**ARSG – Arylsulfatase G, Sus scrofa**

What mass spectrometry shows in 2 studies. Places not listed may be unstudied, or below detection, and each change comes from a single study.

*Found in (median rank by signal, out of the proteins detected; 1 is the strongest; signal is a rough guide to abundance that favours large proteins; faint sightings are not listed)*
blood plasma — #260 of 1000 (1 study)

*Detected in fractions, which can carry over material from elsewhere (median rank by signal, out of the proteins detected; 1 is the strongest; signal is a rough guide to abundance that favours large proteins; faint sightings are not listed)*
blood plasma, depleted of abundant proteins — #220 of 1100 (1 study)

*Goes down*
blood plasma of female Yorkshire pigs depleted of abundant proteins, 36 h into the experiment | abdominal sepsis with early APRV vs sham laparotomy | 3.2-fold (n=4)